Title: LOC123121517, Uncharacterized protein in Triticum aestivum

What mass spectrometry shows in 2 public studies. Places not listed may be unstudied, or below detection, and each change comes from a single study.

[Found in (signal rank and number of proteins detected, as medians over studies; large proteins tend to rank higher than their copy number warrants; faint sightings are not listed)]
- root | no. 400 of 6100 (1 study)
- leaf | no. 1600 of 4100 (1 study)

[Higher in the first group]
- leaves of hydroponically grown wheat seedlings (cultivar Leningradskaya 6) | drought (20% PEG-6000, 8 days) vs control | 1.5x (n=3)